== Cbl complexes in primary mouse CD4+ T cells after 5 minutes of TCR stimulation ==

Cbl, an E3 ubiquitin ligase that limits T-cell receptor signalling, was expressed with a One-Strep tag from its endogenous locus in mice. Expanded CD4+ T cells were stimulated for 300 seconds with cross-linked anti-CD3 and anti-CD4 antibodies. Cbl complexes were captured on Strep-Tactin beads and compared with purifications from untagged wild-type T cells.

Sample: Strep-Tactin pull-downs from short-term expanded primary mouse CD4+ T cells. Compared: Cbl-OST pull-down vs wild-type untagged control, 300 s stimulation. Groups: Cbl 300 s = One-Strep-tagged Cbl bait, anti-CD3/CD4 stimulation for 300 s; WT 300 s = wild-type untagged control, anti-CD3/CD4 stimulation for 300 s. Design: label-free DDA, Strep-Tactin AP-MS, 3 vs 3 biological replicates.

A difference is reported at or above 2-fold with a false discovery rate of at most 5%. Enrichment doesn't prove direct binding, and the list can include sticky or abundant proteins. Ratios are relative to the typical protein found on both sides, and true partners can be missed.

Of 675 proteins compared, 10 were enriched.

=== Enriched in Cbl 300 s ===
* Cbl | 3100×, 2/2 agree, q=0.02
* Fyn | 290×, 3/3 agree, q=0.001
* Sh3kbp1 | 130×, 2/2 agree, q=0.02
* Ywhag | 63×, 3/3 agree, q=0.03

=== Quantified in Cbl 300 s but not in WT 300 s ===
* Crkl | 3/3 replicates
* Pik3cd | 3/3 replicates
* Itsn2 | 3/3 replicates
* Plcg1 | 3/3 replicates
* Nck1 | 3/3 replicates
* Ptpn2 | 3/3 replicates

The partners include Fyn, CIN85 (Sh3kbp1), Crkl, Nck1, PI3K p110δ and PLCγ1, which are signalling proteins recruited through SH2 and SH3 domain interactions. The phosphatase Ptpn2 and intersectin-2 are also enriched.